== Ido2 Indoleamine 2,3-dioxygenase 2 in Rattus norvegicus ==

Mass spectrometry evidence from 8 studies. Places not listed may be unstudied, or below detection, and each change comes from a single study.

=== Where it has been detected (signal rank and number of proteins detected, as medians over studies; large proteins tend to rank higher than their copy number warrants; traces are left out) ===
- liver; rank 1900 of 3600 (8 studies, middle half 1600 to 2400)

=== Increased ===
- low-dose disulfiram vs control diet [liver of adult male Sprague-Dawley rats fed a standard diet]: 1.6x (n=8)
- high-dose disulfiram vs control diet [liver of adult male Sprague-Dawley rats fed a standard diet]: 1.5x (n=8)

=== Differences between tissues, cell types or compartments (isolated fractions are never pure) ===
- liver vs brain [Rattus norvegicus]: quantified only in liver (n=8, technical repeats)
- testis vs liver, both fresh frozen [Rattus norvegicus]: quantified only in liver frozen (n=4)